Small molecules identified in raw sweet red pepper (Capsicum annuum)

Raw sweet red bell pepper was extracted and profiled by untargeted liquid chromatography with tandem mass spectrometry, and compounds were named by spectral library matching. The sample comes from a survey of common foods.

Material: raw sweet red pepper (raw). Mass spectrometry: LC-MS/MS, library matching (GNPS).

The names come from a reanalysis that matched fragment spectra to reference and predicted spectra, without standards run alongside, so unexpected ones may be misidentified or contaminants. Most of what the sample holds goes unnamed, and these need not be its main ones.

- Antheraxanthin
- Feruloylagmatine
- Feruloylputrescine
- Histidine
- N6,N6,N6-Trimethyllysine
- Phenylalanine
- Sinapic acid
- Tryptophan
- Tyrosine

Antheraxanthin is a xanthophyll carotenoid, consistent with the carotenoid-rich pigmentation of ripe red peppers. Sinapic acid and the feruloyl amides of putrescine and agmatine are phenylpropanoid-derived compounds common in plant tissues.